## mqnC (Cyclic dehypoxanthine futalosine synthase), Helicobacter pylori

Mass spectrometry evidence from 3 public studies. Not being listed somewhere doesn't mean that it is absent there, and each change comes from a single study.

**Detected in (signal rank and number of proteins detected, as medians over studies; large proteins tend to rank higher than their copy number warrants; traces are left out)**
- cultured cells: no. 470 of 1100 (3 studies, 390 to 630)

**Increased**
- trypsin shaving vs no trypsin, 20 min, unfixed cells [shaving supernatant of live Helicobacter pylori strain J99 cells]: 2.3-fold (n=4)
- trypsin shaving vs no trypsin, 30 min, unfixed cells [shaving supernatant of live Helicobacter pylori strain J99 cells]: 1.8-fold (n=4)